## Sus scrofa XP_020930173.1 (basic leucine zipper and W2 domain-containing protein 1 isoform X1)

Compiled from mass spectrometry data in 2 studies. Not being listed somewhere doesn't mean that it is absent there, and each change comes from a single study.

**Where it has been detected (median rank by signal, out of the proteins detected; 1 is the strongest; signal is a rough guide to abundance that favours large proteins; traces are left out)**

- muscle satellite cells; #580 of 2700 (1 study)
- skeletal muscle (thigh); #1100 of 1700 (1 study)
- skeletal muscle (upper arm); #1100 of 1600 (1 study)